# leuB, 3-isopropylmalate dehydrogenase, Bordetella pertussis [Q7VY73]

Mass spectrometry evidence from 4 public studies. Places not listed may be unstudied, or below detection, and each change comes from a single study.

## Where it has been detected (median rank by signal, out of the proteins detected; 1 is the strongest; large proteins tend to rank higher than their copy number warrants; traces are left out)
cultured cells	no. 200 of 1500 (4 studies, 88 to 270)

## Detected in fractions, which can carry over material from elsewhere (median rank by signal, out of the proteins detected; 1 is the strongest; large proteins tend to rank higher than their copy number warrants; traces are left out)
cultured cells, culture medium	no. 160 of 710 (1 study)

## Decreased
hfq deletion vs wild type, both in iron-replete medium, in Bordetella pertussis Tohama I cultured in Steiner-Scholte medium: 1.6-fold (n=4)